# GDP-fucose

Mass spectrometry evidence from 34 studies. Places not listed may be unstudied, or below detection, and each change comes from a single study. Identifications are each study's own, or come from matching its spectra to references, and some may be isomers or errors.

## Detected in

- cultured cells (Synechococcus elongatus) [3 studies]
- A549 cells (Homo sapiens) [2 studies]
- lung (Mus musculus) [2 studies]
- L1 larva (Caenorhabditis elegans) [1 study]
- keratinocytes (Homo sapiens) [1 study]
- melanoma cells (Homo sapiens) [1 study]
- fallopian tube epithelial cells (Homo sapiens) [1 study]
- ovarian cancer cells (Homo sapiens) [1 study]
- A549 cells (Homo sapiens with Rickettsia parkeri) [1 study]
- multiple myeloma cells (Homo sapiens) [1 study]
- red blood cells (Homo sapiens) [1 study]
- cortical organoids (Homo sapiens) [1 study]
- iPSC-derived cardiomyocytes (Homo sapiens) [1 study]
- lung tumor (Homo sapiens) [1 study]
- clear cell renal cell carcinoma (Homo sapiens) [1 study]
- kidney (Homo sapiens) [1 study]
- brain (Mus musculus) [1 study]
- hindbrain (Mus musculus) [1 study]
- tumor-infiltrating neutrophils (Mus musculus) [1 study]
- intestinal epithelial cells (Mus musculus) [1 study]
- Fh1fl/fl cells (Mus musculus) [1 study]
- Fh1-/- cells (Mus musculus) [1 study]
- kidney epithelial cells (Mus musculus) [1 study]
- heart (Mus musculus) [1 study]
- kidney (Mus musculus) [1 study]
- liver (Mus musculus) [1 study]
- cerebral cortex (Mus musculus) [1 study]
- mesenchymal stem cells (Mus musculus) [1 study]
- macrophages (Mus musculus) [1 study]
- tumor-associated myeloid cells (Mus musculus) [1 study]
- bone marrow-derived macrophages (Mus musculus) [1 study]
- colon mucosa (Mus musculus) [1 study]
- Pfa1 cells (Mus musculus) [1 study]
- small cell lung cancer cells (Mus musculus) [1 study]
- colon (Mus musculus) [1 study]
- hippocampus (Rattus norvegicus) [1 study]
- blood plasma (Tamiasciurus hudsonicus) [1 study]

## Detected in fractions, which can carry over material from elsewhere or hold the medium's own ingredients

- heart interstitial fluid, interstitial fluid (Mus musculus) [1 study]
- kidney interstitial fluid, interstitial fluid (Mus musculus) [1 study]
- liver interstitial fluid, interstitial fluid (Mus musculus) [1 study]
- lung interstitial fluid, interstitial fluid (Mus musculus) [1 study]
- mesenchymal stem cells, cytosol (Mus musculus) [1 study]
- mesenchymal stem cells, mitochondria (Mus musculus) [1 study]

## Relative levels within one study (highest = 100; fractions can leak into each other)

- Mus musculus: liver interstitial fluid interstitial fluid 100, heart interstitial fluid interstitial fluid 70, lung interstitial fluid interstitial fluid 33, kidney interstitial fluid interstitial fluid 14

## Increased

- intestinal epithelium-specific TIGAR knockout vs wild type, both with DSS — colon tissue of TIGAR-floxed mice — 3× (n=3)
- Fh1 knockout vs Fh1 floxed, both with Cas9 only — Fh1 floxed mouse kidney epithelial cells expressing Cas9 — 1.5× (n=3)
- hypoxia vs normoxia — bone marrow mesenchymal stem cells from mouse, commercially obtained, cultured — 2.9× (n=4)
- hypoxia vs normoxia — mitochondrial fraction of mouse bone marrow mesenchymal stem cells, cultured — 2.7× (n=4)
- tamoxifen plus ferrostatin-1 vs tamoxifen alone (48 h) — Pfa1 mouse embryonic fibroblast cells — 2.3× (n=5)

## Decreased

- Dars2 knockout vs control, both Dars2 fl/fl mice given tamoxifen — intestinal epithelial cells from the proximal small intestine of adult Dars2 fl/fl mice — 1.7× (n=8)
- tamoxifen-induced GPX4 knockout (48 h) vs untreated — Pfa1 mouse embryonic fibroblast cells — 2.9× (n=5)
- ASCL1-high neuroendocrine floaters vs ASCL1-low non-neuroendocrine stickers — small cell lung cancer cells derived from Rb1/Trp53 floxed (RP) mouse tumours — 2.5× (n=10)

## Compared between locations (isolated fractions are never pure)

- kidney vs heart interstitial fluid — Mus musculus interstitial fluid — 6.4× lower (n=8)
- liver vs heart — Mus musculus — 1.6× higher (n=8)
- lung vs heart interstitial fluid — Mus musculus interstitial fluid — 1.5× lower (n=8)